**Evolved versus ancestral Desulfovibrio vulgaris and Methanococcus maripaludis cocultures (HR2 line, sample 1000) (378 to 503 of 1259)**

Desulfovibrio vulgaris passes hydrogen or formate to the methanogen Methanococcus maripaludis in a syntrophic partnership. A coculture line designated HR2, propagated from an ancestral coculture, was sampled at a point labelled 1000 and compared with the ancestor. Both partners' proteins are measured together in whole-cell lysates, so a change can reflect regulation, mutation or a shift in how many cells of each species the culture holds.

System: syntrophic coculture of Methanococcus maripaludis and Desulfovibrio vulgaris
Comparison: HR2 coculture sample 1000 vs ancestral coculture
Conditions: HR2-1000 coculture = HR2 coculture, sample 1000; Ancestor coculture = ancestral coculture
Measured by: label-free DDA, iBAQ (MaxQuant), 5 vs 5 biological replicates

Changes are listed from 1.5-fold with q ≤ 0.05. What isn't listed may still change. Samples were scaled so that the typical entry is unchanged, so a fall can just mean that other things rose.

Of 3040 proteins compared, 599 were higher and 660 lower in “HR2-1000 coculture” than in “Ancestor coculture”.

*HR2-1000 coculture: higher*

| gene | protein name | organism | fold |
| --- | --- | --- | --- |
| DVU_2572 | Ferrous iron transport protein A, putative | Nitratidesulfovibrio vulgaris | 3.5x |
| MMP1428 | Preprotein translocase subunit SecG | Methanococcus maripaludis | 3.5x |
| feoB | Ferrous iron transporter (GTP-binding) | Methanococcus maripaludis | 3.5x |
| hydC | [Fe] hydrogenase gamma | Nitratidesulfovibrio vulgaris | 3.5x |
| MMP0718 | Uncharacterized protein | Methanococcus maripaludis | 3.5x |
| aIF-2B | Putative methylthioribose-1-phosphate isomerase | Methanococcus maripaludis | 3.4x |
| coaE | Dephospho-CoA kinase | Nitratidesulfovibrio vulgaris | 3.4x |
| comA | (2R)-phospho-3-sulfolactate synthase | Methanococcus maripaludis | 3.4x |
| MMP1608 | Rubrerythrin domain-containing protein | Methanococcus maripaludis | 3.4x |
| DVU_2968 | Histidine kinase | Nitratidesulfovibrio vulgaris | 3.4x |
| DVU_1935 | Phosphonate ABC transporter, permease protein | Nitratidesulfovibrio vulgaris | 3.4x |
| glnK1 | Nitrogen regulatory protein P-II | Methanococcus maripaludis | 3.3x |
| coaD | Phosphopantetheine adenylyltransferase | Nitratidesulfovibrio vulgaris | 3.3x |
| DVU_3017 | Conserved domain protein | Nitratidesulfovibrio vulgaris | 3.3x |
| uvrA | Excinuclease ABC, A subunit | Nitratidesulfovibrio vulgaris | 3.3x |
| DVU_0981 | Multiphosphoryl transfer protein, putative | Nitratidesulfovibrio vulgaris | 3.3x |
| DVU_2546 | Histidine kinase | Nitratidesulfovibrio vulgaris | 3.2x |
| DVU_0572 | PilZ domain-containing protein | Nitratidesulfovibrio vulgaris | 3.2x |
| DVU_0346 | Membrane protein, putative | Nitratidesulfovibrio vulgaris | 3.2x |
| purQ | Phosphoribosylformylglycinamidine synthase I | Nitratidesulfovibrio vulgaris | 3.2x |
| DVU_2947 | Anaerobic ribonucleoside-triphosphate reductase, putative | Nitratidesulfovibrio vulgaris | 3.2x |
| DVU_2211 | Tetratricopeptide TPR_2 repeat protein | Nitratidesulfovibrio vulgaris | 3.2x |
| DVU_2062 | DNA helicase | Nitratidesulfovibrio vulgaris | 3.1x |
| pyrB | Aspartate carbamoyltransferase catalytic subunit | Nitratidesulfovibrio vulgaris | 3.1x |
| DVU_3082 | Methyl-accepting chemotaxis protein | Nitratidesulfovibrio vulgaris | 3.1x |
| DVUA0058 | BNR/Asp-box repeat protein | Nitratidesulfovibrio vulgaris | 3.1x |
| DVU_3091 | FAD_binding_2 domain-containing protein | Nitratidesulfovibrio vulgaris | 3.1x |
| DVU_1356 | HD domain protein | Nitratidesulfovibrio vulgaris | 3.1x |
| DVU_2092 | ThiF family protein | Nitratidesulfovibrio vulgaris | 3.1x |
| efp | Elongation factor P | Nitratidesulfovibrio vulgaris | 3.1x |
| MMP0863 | CBS domain | Methanococcus maripaludis | 3.1x |
| cobT | Nicotinate-nucleotide--dimethylbenzimidazole phosphoribosyltransferase | Nitratidesulfovibrio vulgaris | 3.1x |
| DVU_3015 | Conserved domain protein | Nitratidesulfovibrio vulgaris | 3.1x |
| DVU_0255 | Uncharacterized protein | Nitratidesulfovibrio vulgaris | 3.1x |
| DVU_1632 | PTS system, IIA component | Nitratidesulfovibrio vulgaris | 3.1x |
| DVU_1986 | DrsE domain-containing protein | Nitratidesulfovibrio vulgaris | 3x |
| trmFO | Methylenetetrahydrofolate--tRNA-(uracil-5-)-methyltransferase TrmFO | Nitratidesulfovibrio vulgaris | 3x |
| pyrF | Orotidine 5'-phosphate decarboxylase | Nitratidesulfovibrio vulgaris | 3x |
| DVU_3350 | Iron-sulfur cluster-binding protein | Nitratidesulfovibrio vulgaris | 3x |
| MMP1332 | NAD binding site:FAD-dependent pyridine nucleotide-disulphide oxidoreductase | Methanococcus maripaludis | 3x |
| MMP0271 | ATP binding putative nickel incorporation protein | Methanococcus maripaludis | 3x |
| DVU_1538 | Lipoprotein | Nitratidesulfovibrio vulgaris | 3x |
| DVU_2941 | CxxC_CXXC_SSSS domain-containing protein | Nitratidesulfovibrio vulgaris | 3x |
| rpl34e | Large ribosomal subunit protein eL34 | Methanococcus maripaludis | 3x |
| DVU_2210 | TPR domain protein | Nitratidesulfovibrio vulgaris | 3x |
| DVU_0660 | Phosphoesterase | Nitratidesulfovibrio vulgaris | 3x |
| DVUA0068 | Membrane protein, putative | Nitratidesulfovibrio vulgaris | 3x |
| DVU_0253 | Oxidoreductase, FAD/iron-sulfur cluster-binding domain protein | Nitratidesulfovibrio vulgaris | 3x |
| DVU_1049 | ABC transporter, ATP-binding protein | Nitratidesulfovibrio vulgaris | 3x |
| cobM | Precorrin-4 C11-methyltransferase | Nitratidesulfovibrio vulgaris | 2.9x |
| aspB-like1 | DegT/DnrJ/EryC1/StrS aminotransferase | Methanococcus maripaludis | 2.9x |
| DVU_3037 | Rhodanese-like domain protein | Nitratidesulfovibrio vulgaris | 2.9x |
| DVU_1975 | Methyl-accepting chemotaxis protein | Nitratidesulfovibrio vulgaris | 2.9x |
| DVU_1886 | DUF4254 domain-containing protein | Nitratidesulfovibrio vulgaris | 2.9x |
| DVU_0591 | Methyl-accepting chemotaxis protein | Nitratidesulfovibrio vulgaris | 2.9x |
| smpB | SsrA-binding protein | Nitratidesulfovibrio vulgaris | 2.9x |
| porA | Pyruvate ferredoxin oxidoreductase, alpha subunit | Nitratidesulfovibrio vulgaris | 2.9x |
| MMP1135 | Flavodoxin:Beta-lactamase-like | Methanococcus maripaludis | 2.9x |
| folP | Dihydropteroate synthase | Nitratidesulfovibrio vulgaris | 2.8x |
| MMP0373 | Uncharacterized protein | Methanococcus maripaludis | 2.8x |
| DVU_3162 | ABC transporter, periplasmic substrate-binding protein | Nitratidesulfovibrio vulgaris | 2.8x |
| DVU_0512 | Flagellar basal-body rod protein FlgF | Nitratidesulfovibrio vulgaris | 2.8x |
| DVU_0599 | Carbon starvation protein A, putative | Nitratidesulfovibrio vulgaris | 2.8x |

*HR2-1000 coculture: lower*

| gene | description | organism | fold |
| --- | --- | --- | --- |
| lysA | Diaminopimelate decarboxylase | Methanococcus maripaludis | 3.8x |
| DVU_2804 | Metallo-beta-lactamase family protein | Nitratidesulfovibrio vulgaris | 3.8x |
| MMP0157 | DNA-binding protein MMP0157 | Methanococcus maripaludis | 3.8x |
| fdhB1 | F420-dependent formate dehydrogenase 1 subunit beta | Methanococcus maripaludis | 3.7x |
| DVU_0344 | Methyl-accepting chemotaxis protein | Nitratidesulfovibrio vulgaris | 3.7x |
| MMP1117 | YkgJ family cysteine cluster protein | Methanococcus maripaludis | 3.7x |
| DVU_0135 | ATP_bind_3 domain-containing protein | Nitratidesulfovibrio vulgaris | 3.6x |
| AAS94488.1 | DNA gyrase, A subunit | Desulfovibrio vulgaris | 3.6x |
| MMP1337 | Hydrogenase maturation protease, related | Methanococcus maripaludis | 3.6x |
| DVU_2063 | PDDEXK_1 domain-containing protein | Nitratidesulfovibrio vulgaris | 3.6x |
| fen-1 | Flap endonuclease 1 | Methanococcus maripaludis | 3.6x |
| msrA | Peptide methionine sulfoxide reductase MsrA | Nitratidesulfovibrio vulgaris | 3.6x |
| lysC | Aspartokinase | Methanococcus maripaludis | 3.6x |
| rpl15 | Large ribosomal subunit protein uL15 | Methanococcus maripaludis | 3.6x |
| DVU_0387 | Amino acid ABC transporter, permease protein, His/Glu/Gln/Arg/opine family | Nitratidesulfovibrio vulgaris | 3.6x |
| MMP1076 | Bifunctional protein GlmU | Methanococcus maripaludis | 3.5x |
| MMP1548 | Fe-S type hydro-lyases tartrate/fumarate beta region | Methanococcus maripaludis | 3.5x |
| pgsA | CDP-diacylglycerol--glycerol-3-phosphate 3-phosphatidyltransferase | Nitratidesulfovibrio vulgaris | 3.5x |
| MMP0241 | Conserved hypothetical archaeal protein | Methanococcus maripaludis | 3.5x |
| DVU_3384 | Zinc resistance-associated protein homolog | Nitratidesulfovibrio vulgaris | 3.5x |
| rpmC | Large ribosomal subunit protein uL29 | Nitratidesulfovibrio vulgaris | 3.5x |
| queC | 7-cyano-7-deazaguanine synthase | Methanococcus maripaludis | 3.5x |
| DVU_2250 | AMP-binding protein | Nitratidesulfovibrio vulgaris | 3.5x |
| MMP1630 | ATP/GTP-binding site motif A (P-loop):ABC transporter:AAA ATPase | Methanococcus maripaludis | 3.5x |
| fdhA1 | F420-dependent formate dehydrogenase 1 subunit alpha | Methanococcus maripaludis | 3.5x |
| selD | Selenide, water dikinase | Methanococcus maripaludis | 3.4x |
| DVU_1389 | Uncharacterized protein | Nitratidesulfovibrio vulgaris | 3.4x |
| nac | Nascent polypeptide-associated complex protein | Methanococcus maripaludis | 3.4x |
| DVU_0885 | Amidohydrolase family protein | Nitratidesulfovibrio vulgaris | 3.3x |
| mnmE | tRNA modification GTPase MnmE | Nitratidesulfovibrio vulgaris | 3.3x |
| DVUA0105 | Type III secretion chaperone SycN | Nitratidesulfovibrio vulgaris | 3.3x |
| MMP0080 | Glutamate synthase large subunit archaeal subunit 1 | Methanococcus maripaludis | 3.3x |
| hypD | Hydrogenase expression/formation protein | Methanococcus maripaludis | 3.3x |
| MMP1029 | Uncharacterized protein | Methanococcus maripaludis | 3.3x |
| MMP0388 | Digeranylgeranylglycerophospholipid reductase | Methanococcus maripaludis | 3.3x |
| ehaR | 4Fe-4S ferredoxin-type domain-containing protein | Methanococcus maripaludis | 3.3x |
| MMP0001 | Conserved archaeal protein | Methanococcus maripaludis | 3.2x |
| rpl24 | Large ribosomal subunit protein uL24 | Methanococcus maripaludis | 3.2x |
| apt2 | Adenine phosphoribosyltransferase | Methanococcus maripaludis | 3.2x |
| MMP0402 | Conserved hypothetical Archael protein | Methanococcus maripaludis | 3.2x |
| MMP1471 | Uncharacterized protein MMP1471 | Methanococcus maripaludis | 3.2x |
| DVU_2435 | Transporter, CorA family | Nitratidesulfovibrio vulgaris | 3.2x |
| DVU_1547 | Sensory box protein | Nitratidesulfovibrio vulgaris | 3.2x |
| DVU_3312 | Heavy metal sensor signal transduction histidine kinase | Nitratidesulfovibrio vulgaris | 3.2x |
| DVUA0087 | Histidine kinase | Nitratidesulfovibrio vulgaris | 3.2x |
| rnfB | Ion-translocating oxidoreductase complex subunit B | Nitratidesulfovibrio vulgaris | 3.2x |
| MMP1688 | Conserved hypothetical Archael protein | Methanococcus maripaludis | 3.2x |
| ribB | 3,4-dihydroxy-2-butanone 4-phosphate synthase | Methanococcus maripaludis | 3.1x |
| MMP0618 | Uncharacterized protein MMP0618 | Methanococcus maripaludis | 3.1x |
| MMP0082 | Glutamate synthase large subunit archaeal subunit 3 | Methanococcus maripaludis | 3.1x |
| DVU_0027 | Membrane protein, putative | Nitratidesulfovibrio vulgaris | 3.1x |
| DVU_1352 | 6-carboxy-5,6,7,8-tetrahydropterin synthase | Nitratidesulfovibrio vulgaris | 3.1x |
| DVU_0279 | Sulfate permease family protein | Nitratidesulfovibrio vulgaris | 3.1x |
| ubiX | Flavin prenyltransferase UbiX | Methanococcus maripaludis | 3.1x |
| guaAB | GMP synthase [glutamine-hydrolyzing] subunit B | Methanococcus maripaludis | 3.1x |
| plsY | Glycerol-3-phosphate acyltransferase | Nitratidesulfovibrio vulgaris | 3.1x |
| MMP1359 | CBS domain-containing protein | Methanococcus maripaludis | 3.1x |
| gfcR | Transcriptional regulator GfcR | Methanococcus maripaludis | 3x |
| srp54 | Signal recognition particle 54 kDa protein | Methanococcus maripaludis | 3x |
| MMP0604 | Non-specific serine/threonine protein kinase | Methanococcus maripaludis | 3x |
| rps9 | Small ribosomal subunit protein uS9 | Methanococcus maripaludis | 3x |
| DVU_2051 | Uncharacterized protein | Nitratidesulfovibrio vulgaris | 3x |
| mobB | ATP/GTP-binding site motif A (P-loop):Molybdopterin-guanine dinucleotide biosynthesis protein | Methanococcus maripaludis | 3x |